Title: Polar metabolites in human HT29 colorectal cancer cells grown in medium only (negative-ion LC-MS)

HT29 human colorectal adenocarcinoma cells were cultured in DMEM/F12 with fetal bovine serum and no bacteria. They served as the baseline for comparison with cells exposed to Streptococcus gallolyticus, a bacterium associated with colorectal cancer. Cell pellets were analysed by reversed-phase LC-MS in negative ion mode, which favours acidic compounds such as organic acids and phosphorylated sugars.

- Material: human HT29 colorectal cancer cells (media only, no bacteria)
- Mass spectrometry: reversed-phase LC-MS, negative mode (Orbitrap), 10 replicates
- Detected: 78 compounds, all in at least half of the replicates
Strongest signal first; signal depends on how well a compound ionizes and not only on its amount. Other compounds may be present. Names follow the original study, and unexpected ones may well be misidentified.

Lactic acid; Glutathione; Glutamic acid or N-Methylaspartic acid or O-Acetylserine; Aspartic acid; Glucose or Fructose; Malic acid; Pyroglutamic acid; Glutamine; Ribose 5-phosphate or Ribulose 5-phosphate; Glycerol 2-phosphate or Glycerol 3-phosphate; Gluconic acid or Gulonolactone; Citric acid; ADP; N-Acetylneuraminic acid; Succinic acid; Creatine; Phosphocholine; Serine; Pantothenic acid; Taurine; Adenine; CMP; Xanthine; 6-Phosphogluconic acid; Threonine or Homoserine; Uridine; Histidine; Glyceric acid; Sarcosine or beta-Alanine; Arginine.
Dihydroxyacetone phosphate; Asparagine; Hexose; UDP; N-Acetylleucine; Uracil; Tyrosine; Phosphoethanolamine; Methionine; Tryptophan; Isocitric acid; N-Acetylhexosamine; Guanosine; Glucuronic acid or Glucuronolactone or Galacturonic acid; Disaccharide; Cysteine; S-Carboxymethylcysteine; N-Acetylaspartic acid; Cysteinylglycine; Glycolic acid; Sulfoacetaldehyde; Fumaric acid; Cyclic ADP-ribose; N-Acetylalanine; 2-Hydroxyglutaric acid; Cysteinesulfinic acid; Mannitol; N-Acetylglutamic acid; Carnosine; Glucaric acid.
NMN; Leucine; S-Adenosylhomocysteine; Cytidine; FA 22:6: detected in 8 of 10; Pentitol; Valine; N-alpha-Acetyllysine; Isoleucine; Ascorbic acid; 3'-CMP; N-Methylglutamic acid or 2-Aminoadipic acid; Indole-3-acetic acid; N-Formylmethionine; Cystathionine; Homocysteine; Lysine; Kynurenine.

Lactic acid gives the strongest signal, consistent with the high glycolytic flux of colon cancer cell lines. Glutathione, glutamate and aspartate follow. Pentose phosphate pathway intermediates (ribose 5-phosphate, 6-phosphogluconate) and TCA cycle acids (malate, citrate, succinate) are also well represented.